Kcne5 Potassium voltage-gated channel subfamily E regulatory beta subunit 5, Mus musculus

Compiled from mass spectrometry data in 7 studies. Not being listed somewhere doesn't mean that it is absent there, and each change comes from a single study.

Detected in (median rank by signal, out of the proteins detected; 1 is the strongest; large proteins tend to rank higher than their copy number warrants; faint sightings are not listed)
cerebrospinal fluid [#620 of 1900 (4 studies, 500 to 800)]
hypothalamus [#4100 of 6700 (2 studies, 3700 to 4500)]
striatum [#4900 of 7800 (1 study)]